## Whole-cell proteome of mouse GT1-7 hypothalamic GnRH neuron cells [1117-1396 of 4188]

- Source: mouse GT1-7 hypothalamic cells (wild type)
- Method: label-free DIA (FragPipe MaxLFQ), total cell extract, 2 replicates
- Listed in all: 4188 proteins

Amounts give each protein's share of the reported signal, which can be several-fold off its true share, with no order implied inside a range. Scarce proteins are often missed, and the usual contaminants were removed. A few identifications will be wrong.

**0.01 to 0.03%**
- Abcf2 (ATP-binding cassette sub-family F member 2) [Q99LE6]
- Abhd10 (Palmitoyl-protein thioesterase ABHD10, mitochondrial) [Q6PE15]
- Abhd12 (Lysophosphatidylserine lipase ABHD12) [Q99LR1]
- Acadvl (Very long-chain specific acyl-CoA dehydrogenase, mitochondrial) [P50544]
- Acly (ATP-citrate synthase) [Q91V92]
- Acp2 (Lysosomal acid phosphatase) [P24638]
- Actl6a (Actin-like protein 6A) [Q9Z2N8]
- Adh5 (Alcohol dehydrogenase class-3) [P28474]
- Agk (Acylglycerol kinase, mitochondrial) [Q9ESW4]
- Agps (Alkyldihydroxyacetonephosphate synthase, peroxisomal) [Q8C0I1]
- Akap8 (A-kinase anchor protein 8) [Q9DBR0]
- Aldh6a1 (Methylmalonate-semialdehyde/malonate-semialdehyde dehydrogenase [acylating], mitochondrial) [Q9EQ20]
- Aldh7a1 (Alpha-aminoadipic semialdehyde dehydrogenase) [Q9DBF1]
- Ano6 (Anoctamin-6) [Q6P9J9]
- Anp32a (Acidic leucine-rich nuclear phosphoprotein 32 family member A) [O35381]
- Anpep (Aminopeptidase N) [P97449]
- Anxa11 (Annexin A11) [P97384]
- Anxa7 (Annexin A7) [Q07076]
- Ap2a1 (AP-2 complex subunit alpha-1) [P17426]
- Apoo (MICOS complex subunit Mic26) [Q9DCZ4]
- Apool (MICOS complex subunit Mic27) [Q78IK4]
- Arf3 (ADP-ribosylation factor 3) [P61205]
- Arhgef2 (Rho guanine nucleotide exchange factor 2) [Q60875]
- Arl1 (ADP-ribosylation factor-like protein 1) [P61211]
- Arpc3 (Actin-related protein 2/3 complex subunit 3) [Q9JM76]
- Arpc4 (Actin-related protein 2/3 complex subunit 4) [P59999]
- Arpc5 (Actin-related protein 2/3 complex subunit 5) [Q9CPW4]
- Aspscr1 (Tether containing UBX domain for GLUT4) [Q8VBT9]
- Atad2 (ATPase family AAA domain-containing protein 2) [Q8CDM1]
- Atad3a (ATPase family AAA domain-containing protein 3A) [Q925I1]
- Atic (Bifunctional purine biosynthesis protein ATIC) [Q9CWJ9]
- Atp13a1 (Endoplasmic reticulum transmembrane helix translocase) [Q9EPE9]
- Atp1a4 (Sodium/potassium-transporting ATPase subunit alpha-4) [Q9WV27]
- Atp2b1 (Plasma membrane calcium-transporting ATPase 1) [G5E829]
- Atp6v1d (V-type proton ATPase subunit D) [P57746]
- Atp6v1f (V-type proton ATPase subunit F) [Q9D1K2]
- Atp6v1h (V-type proton ATPase subunit H) [Q8BVE3]
- Atrx (Transcriptional regulator ATRX) [Q61687]
- Atxn2l (Ataxin-2-like protein) [Q7TQH0]
- B3glct (Beta-1,3-glucosyltransferase) [Q8BHT6]
- Bax (Apoptosis regulator BAX) [Q07813]
- Bcat2 (Branched-chain-amino-acid aminotransferase, mitochondrial) [O35855]
- Blmh (Bleomycin hydrolase) [Q8R016]
- C4b (Complement C4-B) [P01029]
- Ccdc47 (PAT complex subunit CCDC47) [Q9D024]
- Cdc73 (Parafibromin) [Q8JZM7]
- Cdv3 (Protein CDV3) [Q4VAA2]
- Celsr2 (Cadherin EGF LAG seven-pass G-type receptor 2) [Q9R0M0]
- Cetn2 (Centrin-2) [Q9R1K9]
- Chchd1 (Small ribosomal subunit protein mS37) [Q9CQA6]
- Cherp (Calcium homeostasis endoplasmic reticulum protein) [Q8CGZ0]
- Cisd2 (CDGSH iron-sulfur domain-containing protein 2) [Q9CQB5]
- Cisd3 (CDGSH iron-sulfur domain-containing protein 3, mitochondrial) [B1AR13]
- Cmc1 (COX assembly mitochondrial protein homolog) [Q9CPZ8]
- Cmc2 (COX assembly mitochondrial protein 2 homolog) [Q8K199]
- Comt (Catechol O-methyltransferase) [O88587]
- Copa (Coatomer subunit alpha) [Q8CIE6]
- Copb2 (Coatomer subunit beta') [O55029]
- Cops2 (COP9 signalosome complex subunit 2) [P61202]
- Cops6 (COP9 signalosome complex subunit 6) [O88545]
- Cox17 (Cytochrome c oxidase copper chaperone) [P56394]
- Cpd (Carboxypeptidase D) [O89001]
- Creld2 (Protein disulfide isomerase Creld2) [Q9CYA0]
- Crip1 (Cysteine-rich protein 1) [P63254]
- Csrp1 (Cysteine and glycine-rich protein 1) [P97315]
- Cstf2 (Cleavage stimulation factor subunit 2) [Q8BIQ5]
- Ctbp1 (C-terminal-binding protein 1) [O88712]
- Ctcf (Transcriptional repressor CTCF) [Q61164]
- Ctsl (Procathepsin L) [P06797]
- Cyb5r1 (NADH-cytochrome b5 reductase 1) [Q9DB73]
- D17h6s53e (Uncharacterized protein C6orf47 homolog) [Q9Z1R4]
- Dctn1 (Dynactin subunit 1) [O08788]
- Ddx47 (Probable ATP-dependent RNA helicase DDX47) [Q9CWX9]
- Dhrs4 (Dehydrogenase/reductase SDR family member 4) [Q99LB2]
- Dlg1 (Disks large homolog 1) [Q811D0]
- Dnaja2 (DnaJ homolog subfamily A member 2) [Q9QYJ0]
- Dnajc9 (DnaJ homolog subfamily C member 9) [Q91WN1]
- Dynlrb1 (Dynein light chain roadblock-type 1) [P62627]
- Ebf3 (Transcription factor COE3) [O08791]
- Edc4 (Enhancer of mRNA-decapping protein 4) [Q3UJB9]
- Ehd1 (EH domain-containing protein 1) [Q9WVK4]
- Eif3e (Eukaryotic translation initiation factor 3 subunit E) [P60229]
- Eif3g (Eukaryotic translation initiation factor 3 subunit G) [Q9Z1D1]
- Eif3m (Eukaryotic translation initiation factor 3 subunit M) [Q99JX4]
- Emc7 (Endoplasmic reticulum membrane protein complex subunit 7) [Q9EP72]
- Ephx1 (Epoxide hydrolase 1) [Q9D379]
- Fads1 (Acyl-CoA (8-3)-desaturase) [Q920L1]
- Fam114a1 (Protein Noxp20) [Q9D281]
- Fam136a (Protein FAM136A) [Q9CR98]
- Fam98b (Protein FAM98B) [Q80VD1]
- Farsa (Phenylalanine--tRNA ligase alpha subunit) [Q8C0C7]
- Fasn (Fatty acid synthase) [P19096]
- Fdps (Farnesyl pyrophosphate synthase) [Q920E5]
- Fen1 (Flap endonuclease 1) [P39749]
- Fip1l1 (Pre-mRNA 3'-end-processing factor FIP1) [Q9D824]
- Fkbp3 (Peptidyl-prolyl cis-trans isomerase FKBP3) [Q62446]
- Fscn1 (Fascin) [Q61553]
- Fundc2 (FUN14 domain-containing protein 2) [Q9D6K8]
- G6pdx (Glucose-6-phosphate 1-dehydrogenase X) [Q00612]
- Galc (Galactocerebrosidase) [P54818]
- Glipr2 (Golgi-associated plant pathogenesis-related protein 1) [Q9CYL5]
- Glmp (Glycosylated lysosomal membrane protein) [Q9JHJ3]
- Glyr1 (Cytokine-like nuclear factor N-PAC) [Q922P9]
- Gsr (Glutathione reductase, mitochondrial) [P47791]
- Gsta1 (Glutathione S-transferase A1) [P13745]
- Hacd3 (Very-long-chain (3R)-3-hydroxyacyl-CoA dehydratase 3) [Q8K2C9]
- Hdac1 (Histone deacetylase 1) [O09106]
- Hdhd2 (Haloacid dehalogenase-like hydrolase domain-containing protein 2) [Q3UGR5]
- Hprt1 (Hypoxanthine-guanine phosphoribosyltransferase) [P00493]
- Hspa1b (Heat shock 70 kDa protein 1B) [P17879]
- Iars2 (Isoleucine--tRNA ligase, mitochondrial) [Q8BIJ6]
- Idh1 (Isocitrate dehydrogenase [NADP] cytoplasmic) [O88844]
- Ik (Protein Red) [Q9Z1M8]
- Ilk (Scaffold protein ILK) [O55222]
- Ints3 (Integrator complex subunit 3) [Q7TPD0]
- Jpt1 (Jupiter microtubule associated homolog 1) [P97825]
- Jup (Junction plakoglobin) [Q02257]
- Kars1 (Lysine--tRNA ligase) [Q99MN1]
- Kpna4 (Importin subunit alpha-3) [O35343]
- Ktn1 (Kinectin) [Q61595]
- L2hgdh (L-2-hydroxyglutarate dehydrogenase, mitochondrial) [Q91YP0]
- Lamtor4 (Ragulator complex protein LAMTOR4) [Q8CF66]
- Larp7 (La-related protein 7) [Q05CL8]
- Lasp1 (LIM and SH3 domain protein 1) [Q61792]
- Lemd2 (LEM domain-containing protein 2) [Q6DVA0]
- Lgals9 (Galectin-9) [O08573]
- Lig1 (DNA ligase 1) [P37913]
- Lman2 (Vesicular integral-membrane protein VIP36) [Q9DBH5]
- Lmf2 (Lipase maturation factor 2) [Q8C3X8]
- Lsm6 (U6 snRNA-associated Sm-like protein LSm6) [P62313]
- Ly75 (Lymphocyte antigen 75) [Q60767]
- M6pr (Cation-dependent mannose-6-phosphate receptor) [P24668]
- Mab21l1 (Putative nucleotidyltransferase MAB21L1) [O70299]
- Macroh2a2 (Core histone macro-H2A.2) [Q8CCK0]
- Map1lc3a (Microtubule-associated protein 1 light chain 3 alpha) [Q91VR7]
- Mapk1 (Mitogen-activated protein kinase 1) [P63085]
- Mars1 (Methionine--tRNA ligase, cytoplasmic) [Q68FL6]
- Mccc1 (Methylcrotonoyl-CoA carboxylase subunit alpha, mitochondrial) [Q99MR8]
- Mecp2 (Methyl-CpG-binding protein 2) [Q9Z2D6]
- Mix23 (Protein MIX23) [Q8R3Q6]
- Mlf2 (Myeloid leukemia factor 2) [Q99KX1]
- Mogs (Mannosyl-oligosaccharide glucosidase) [Q80UM7]
- Mospd2 (Motile sperm domain-containing protein 2) [Q9CWP6]
- Mrpl1 (Large ribosomal subunit protein uL1m) [Q99N96]
- Mrpl18 (Large ribosomal subunit protein uL18m) [Q9CQL5]
- Mrpl37 (Large ribosomal subunit protein mL37) [Q921S7]
- Mrps22 (Small ribosomal subunit protein mS22) [Q9CXW2]
- Mrps35 (Small ribosomal subunit protein mS35) [Q8BJZ4]
- Mtarc2 (Mitochondrial amidoxime reducing component 2) [Q922Q1]
- Mtch1 (Mitochondrial carrier homolog 1) [Q791T5]
- Mtpn (Myotrophin) [P62774]
- Nans (N-acetylneuraminate-9-phosphate synthase) [Q99J77]
- Napa (Alpha-soluble NSF attachment protein) [Q9DB05]
- Nars1 (Asparagine--tRNA ligase, cytoplasmic) [Q8BP47]
- Nasp (Nuclear autoantigenic sperm protein) [Q99MD9]
- Naxd (ATP-dependent (S)-NAD(P)H-hydrate dehydratase) [Q9CZ42]
- Ncaph (Condensin complex subunit 2) [Q8C156]
- Ncoa5 (Nuclear receptor coactivator 5) [Q91W39]
- Ncstn (Nicastrin) [P57716]
- Ndufa12 (NADH dehydrogenase [ubiquinone] 1 alpha subcomplex subunit 12) [Q7TMF3]
- Ndufa6 (NADH dehydrogenase [ubiquinone] 1 alpha subcomplex subunit 6) [Q9CQZ5]
- Ndufb6 (NADH dehydrogenase [ubiquinone] 1 beta subcomplex subunit 6) [Q3UIU2]
- Ndufs3 (NADH dehydrogenase [ubiquinone] iron-sulfur protein 3, mitochondrial) [Q9DCT2]
- Ndufv1 (NADH dehydrogenase [ubiquinone] flavoprotein 1, mitochondrial) [Q91YT0]
- Ndufv2 (NADH dehydrogenase [ubiquinone] flavoprotein 2, mitochondrial) [Q9D6J6]
- Nelfb (Negative elongation factor B) [Q8C4Y3]
- Nfu1 (NFU1 iron-sulfur cluster scaffold homolog, mitochondrial) [Q9QZ23]
- Nherf2 (Na(+)/H(+) exchange regulatory cofactor NHE-RF2) [Q9JHL1]
- Nipsnap2 (Protein NipSnap homolog 2) [O55126]
- Npepps (Puromycin-sensitive aminopeptidase) [Q11011]
- Ntn4 (Netrin-4) [Q9JI33]
- Nup98 (Nuclear pore complex protein Nup98-Nup96) [Q6PFD9]
- Ociad1 (OCIA domain-containing protein 1) [Q9CRD0]
- Ogt (UDP-N-acetylglucosamine--peptide N-acetylglucosaminyltransferase 110 kDa subunit) [Q8CGY8]
- Opa1 (Dynamin-like GTPase OPA1, mitochondrial) [P58281]
- Osbp (Oxysterol-binding protein 1) [Q3B7Z2]
- Pacsin2 (Protein kinase C and casein kinase substrate in neurons protein 2) [Q9WVE8]
- Pafah1b3 (Platelet-activating factor acetylhydrolase IB subunit alpha1) [Q61205]
- Pak2 (Serine/threonine-protein kinase PAK 2) [Q8CIN4]
- Pakap (PALM2-AKAP2 fusion protein) [O54931]
- Pcca (Propionyl-CoA carboxylase alpha chain, mitochondrial) [Q91ZA3]
- Pcyox1 (Prenylcysteine oxidase 1) [Q9CQF9]
- Pdcd5 (Programmed cell death protein 5) [P56812]
- Pdcd6ip (Programmed cell death 6-interacting protein) [Q9WU78]
- Pgls (6-phosphogluconolactonase) [Q9CQ60]
- Pgp (Glycerol-3-phosphate phosphatase) [Q8CHP8]
- Pitrm1 (Presequence protease, mitochondrial) [Q8K411]
- Pld3 (5'-3' exonuclease PLD3) [O35405]
- Ppa1 (Inorganic pyrophosphatase) [Q9D819]
- Ppil1 (Peptidyl-prolyl cis-trans isomerase-like 1) [Q9D0W5]
- Ppp2ca (Serine/threonine-protein phosphatase 2A catalytic subunit alpha isoform) [P63330]
- Pqbp1 (Polyglutamine-binding protein 1) [Q91VJ5]
- Preb (Guanine nucleotide-exchange factor SEC12) [Q9WUQ2]
- Prp4k (Serine/threonine-protein kinase PRP4 homolog) [Q61136]
- Prpf3 (U4/U6 small nuclear ribonucleoprotein Prp3) [Q922U1]
- Prrc2a (Protein PRRC2A) [Q7TSC1]
- Psme2 (Proteasome activator complex subunit 2) [P97372]
- Ptrh1 (Probable peptidyl-tRNA hydrolase) [Q8BW00]
- Purb (Transcriptional regulator protein Pur-beta) [O35295]
- Rab21 (Ras-related protein Rab-21) [P35282]
- Rab5a (Ras-related protein Rab-5A) [Q9CQD1]
- Rab9a (Ras-related protein Rab-9A) [Q9R0M6]
- Rad21 (Double-strand-break repair protein rad21 homolog) [Q61550]
- Rap1a (Ras-related protein Rap-1A) [P62835]
- Rars1 (Arginine--tRNA ligase, cytoplasmic) [Q9D0I9]
- Rbm22 (Pre-mRNA-splicing factor RBM22) [Q8BHS3]
- Rbm7 (RNA-binding protein 7) [Q9CQT2]
- Rbx1 (E3 ubiquitin-protein ligase RBX1) [P62878]
- Rcc1 (Regulator of chromosome condensation) [Q8VE37]
- Rcc2 (Protein RCC2) [Q8BK67]
- Rfc2 (Replication factor C subunit 2) [Q9WUK4]
- Rfc4 (Replication factor C subunit 4) [Q99J62]
- Rhog (Rho-related GTP-binding protein RhoG) [P84096]
- Ripor1 (Rho family-interacting cell polarization regulator 1) [Q68FE6]
- Rpa1 (Replication protein A 70 kDa DNA-binding subunit) [Q8VEE4]
- Rpa2 (Replication protein A 32 kDa subunit) [Q62193]
- Rpa3 (Replication protein A 14 kDa subunit) [Q9CQ71]
- S100a13 (Protein S100-A13) [P97352]
- Sae1 (SUMO-activating enzyme subunit 1) [Q9R1T2]
- Sart3 (Spliceosome associated factor 3, U4/U6 recycling protein) [Q9JLI8]
- Scamp1 (Secretory carrier-associated membrane protein 1) [Q8K021]
- Sccpdh (Saccharopine dehydrogenase-like oxidoreductase) [Q8R127]
- Sec23a (Protein transport protein Sec23A) [Q01405]
- Seh1l (Nucleoporin SEH1) [Q8R2U0]
- Serpinb6 (Serpin B6) [Q60854]
- Sgta (Small glutamine-rich tetratricopeptide repeat-containing protein alpha) [Q8BJU0]
- Sh3glb1 (Endophilin-B1) [Q9JK48]
- Skp1 (S-phase kinase-associated protein 1) [Q9WTX5]
- Slc27a4 (Long-chain fatty acid transport protein 4) [Q91VE0]
- Slc7a1 (High affinity cationic amino acid transporter 1) [Q09143]
- Slc7a5 (Large neutral amino acids transporter small subunit 1) [Q9Z127]
- Smc2 (Structural maintenance of chromosomes protein 2) [Q8CG48]
- Snw1 (SNW domain-containing protein 1) [Q9CSN1]
- Snx12 (Sorting nexin-12) [O70493]
- Strap (Serine-threonine kinase receptor-associated protein) [Q9Z1Z2]
- Sun1 (SUN domain-containing protein 1) [Q9D666]
- Supt5h (Transcription elongation factor SPT5) [O55201]
- Surf4 (Surfeit locus protein 4) [Q64310]
- Tap2 (Antigen peptide transporter 2) [P36371]
- Tars2 (Threonine--tRNA ligase, mitochondrial) [Q3UQ84]
- Tial1 (Nucleolysin TIAR) [P70318]
- Timm17b (Mitochondrial import inner membrane translocase subunit Tim17-B) [Q9Z0V7]
- Timm23 (Mitochondrial import inner membrane translocase subunit Tim23) [Q9WTQ8]
- Tjp1 (Tight junction protein 1) [P39447]
- Tm9sf3 (Transmembrane 9 superfamily member 3) [Q9ET30]
- Tmco1 (Calcium load-activated calcium channel) [Q921L3]
- Tmed2 (Transmembrane emp24 domain-containing protein 2) [Q9R0Q3]
- Tmed4 (Transmembrane emp24 domain-containing protein 4) [Q8R1V4]
- Tmed9 (Transmembrane emp24 domain-containing protein 9) [Q99KF1]
- Tmem214 (Transmembrane protein 214) [Q8BM55]
- Tmlhe (Trimethyllysine dioxygenase, mitochondrial) [Q91ZE0]
- Tmpo (Lamina-associated polypeptide 2, isoforms alpha/zeta) [Q61033]
- Tnpo1 (Transportin-1) [Q8BFY9]
- Tomm22 (Mitochondrial import receptor subunit TOM22 homolog) [Q9CPQ3]
- Tomm5 (Mitochondrial import receptor subunit TOM5 homolog) [B1AXP6]
- Top2b (DNA topoisomerase 2-beta) [Q64511]
- Tor1b (Torsin-1B) [Q9ER41]
- Tpx2 (Targeting protein for Xklp2) [A2APB8]
- Tubb2a (Tubulin beta-2A chain) [Q7TMM9]
- Twf1 (Twinfilin-1) [Q91YR1]
- Uba2 (SUMO-activating enzyme subunit 2) [Q9Z1F9]
- Ube2d3 (Ubiquitin-conjugating enzyme E2 D3) [P61079]
- Ube2l3 (Ubiquitin-conjugating enzyme E2 L3) [P68037]
- Ubqln1 (Ubiquilin-1) [Q8R317]
- Ubqln2 (Ubiquilin-2) [Q9QZM0]
- Ubtf (Nucleolar transcription factor 1) [P25976]
- Ufc1 (Ubiquitin-fold modifier-conjugating enzyme 1) [Q9CR09]
- Uqcr10 (Cytochrome b-c1 complex subunit 9) [Q8R1I1]
- Uso1 (General vesicular transport factor p115) [Q9Z1Z0]
- Usp5 (Ubiquitin carboxyl-terminal hydrolase 5) [P56399]
- Usp7 (Ubiquitin carboxyl-terminal hydrolase 7) [Q6A4J8]
- Vps26a (Vacuolar protein sorting-associated protein 26A) [P40336]
- Wapl (Wings apart-like protein homolog) [Q65Z40]
- Wdr82 (WD repeat-containing protein 82) [Q8BFQ4]
- Xpo1 (Exportin-1) [Q6P5F9]
- Yars1 (Tyrosine--tRNA ligase, cytoplasmic) [Q91WQ3]
- Yif1b (Protein YIF1B) [Q9CX30]
- Zc3h18 (Zinc finger CCCH domain-containing protein 18) [Q0P678]
- Znf207 (BUB3-interacting and GLEBS motif-containing protein ZNF207) [Q9JMD0]
- Zranb2 (Zinc finger Ran-binding domain-containing protein 2) [Q9R020]